Title: acrB, Efflux pump membrane transporter in Bordetella pertussis

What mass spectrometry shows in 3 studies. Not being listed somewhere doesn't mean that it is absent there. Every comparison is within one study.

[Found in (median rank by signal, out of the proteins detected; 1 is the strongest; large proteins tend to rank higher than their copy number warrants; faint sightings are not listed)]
- cultured cells	no. 980 of 1500 (3 studies, 500 to 1500)

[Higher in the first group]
- Bordetella pertussis Tohama I cultured in Steiner-Scholte medium | iron-depleted vs iron-replete medium, hfq mutant | quantified only in hfq mutant iron-depleted (n=4)

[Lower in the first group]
- Bordetella pertussis Tohama I cultured in Steiner-Scholte medium | hfq deletion vs wild type, both in iron-replete medium | quantified only in WT iron-replete (n=4)
- Bordetella pertussis Tohama I cultured in Steiner-Scholte medium | hfq deletion vs wild type, both in iron-depleted medium | 1.7x (n=4)